Pseudomonas aeruginosa PA14_40280 (Peptidase)

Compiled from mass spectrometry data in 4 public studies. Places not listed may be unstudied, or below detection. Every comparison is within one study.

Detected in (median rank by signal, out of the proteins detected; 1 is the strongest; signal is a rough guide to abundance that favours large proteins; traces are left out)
• pellicle biofilm [#1100 of 1800 (1 study)]
• cultured cells [#1600 of 2800 (3 studies, 1500 to 1600)]

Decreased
• Pseudomonas aeruginosa UCBPP-PA14 cells in MOPS minimal medium; nutrient-replete growth vs 48 h nitrogen starvation: 2.4× (n=4)